## Plasma metabolites (positive ion mode) in human HPV-unrelated head and neck cancer before SBRT plus durvalumab, later responders

These plasma samples come from patients with HPV-unrelated (p16-negative) head and neck squamous cell carcinoma, collected before a single neoadjuvant dose of the PD-L1-blocking antibody durvalumab given with a short course of stereotactic body radiation therapy, then surgery. These patients went on to respond to treatment. Metabolites were profiled by liquid chromatography–mass spectrometry in positive ion mode, which suits amino acids, carnitines and other basic compounds.

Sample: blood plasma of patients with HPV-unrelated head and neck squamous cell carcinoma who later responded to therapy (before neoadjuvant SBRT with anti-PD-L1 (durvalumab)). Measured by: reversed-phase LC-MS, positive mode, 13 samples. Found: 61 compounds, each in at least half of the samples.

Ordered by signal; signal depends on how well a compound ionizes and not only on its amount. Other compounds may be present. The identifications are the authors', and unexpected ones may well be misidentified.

| Rank | Compound | Detected in |
| --- | --- | --- |
| 1 | Valine | 13/13 |
| 2 | Proline | 13/13 |
| 3 | Leucine or Isoleucine | 13/13 |
| 4 | Carnitine | 13/13 |
| 5 | Creatinine | 13/13 |
| 6 | CAR 2:0 | 13/13 |
| 7 | Choline | 13/13 |
| 8 | Tryptophan | 13/13 |
| 9 | Creatine | 13/13 |
| 10 | Tyrosine | 13/13 |
| 11 | 5-Oxoproline | 13/13 |
| 12 | Alanine | 13/13 |
| 13 | Phenylalanine | 13/13 |
| 14 | Uric acid | 13/13 |
| 15 | Methionine | 13/13 |
| 16 | Lysine | 13/13 |
| 17 | Glutamic acid | 13/13 |
| 18 | N-Methylethanolamine phosphate | 13/13 |
| 19 | Dimethylglycine | 13/13 |
| 20 | Anthranilic acid | 13/13 |
| 21 | Arginine | 13/13 |
| 22 | CAR 3:0 | 13/13 |
| 23 | CAR 10:0 | 13/13 |
| 24 | Indolepyruvic acid | 13/13 |
| 25 | CAR 5:0 | 13/13 |
| 26 | CAR 10:1 | 13/13 |
| 27 | CAR 8:0 | 13/13 |
| 28 | Cystine | 13/13 |
| 29 | CAR 8:1 | 13/13 |
| 30 | Cysteine | 13/13 |
| 31 | Serine | 13/13 |
| 32 | Allantoic acid | 13/13 |
| 33 | N-Acetylornithine | 13/13 |
| 34 | gamma-Glutamylglutamine | 13/13 |
| 35 | 5-Hydroxyisouric acid | 13/13 |
| 36 | Indole | 13/13 |
| 37 | CAR 4:0 | 13/13 |
| 38 | CAR 12:1 | 13/13 |
| 39 | Phosphoserine | 13/13 |
| 40 | CAR 4:0;OH | 13/13 |
| 41 | Homocysteine | 13/13 |
| 42 | CAR 18:1 | 13/13 |
| 43 | Guanine | 13/13 |
| 44 | Kynurenine | 13/13 |
| 45 | Bilirubin | 13/13 |
| 46 | CAR 14:1 | 13/13 |
| 47 | CAR 6:0 | 13/13 |
| 48 | CAR 16:0 | 13/13 |
| 49 | CAR 6:0;DC | 13/13 |
| 50 | N-Formylkynurenine | 13/13 |
| 51 | Spermidine | 12/13 |
| 52 | CAR 5:0;OH | 13/13 |
| 53 | CAR 4:0;DC | 13/13 |
| 54 | Phosphocreatine | 12/13 |
| 55 | CAR 5:1 | 13/13 |
| 56 | S-Glutathionylcysteine | 12/13 |
| 57 | CAR 18:0 | 13/13 |
| 58 | Spermine | 10/13 |
| 59 | CAR 14:0 | 13/13 |
| 60 | CAR 20:4 | 13/13 |
| 61 | IMP | 8/13 |

Amino acids dominate the top, led by valine, proline and leucine/isoleucine, together with free carnitine, acetylcarnitine (CAR 2:0) and creatinine. A long series of short-, medium- and long-chain acylcarnitines follows at much lower intensity. Intensities reflect ionization as well as amount, so the order is not a ranking of concentration.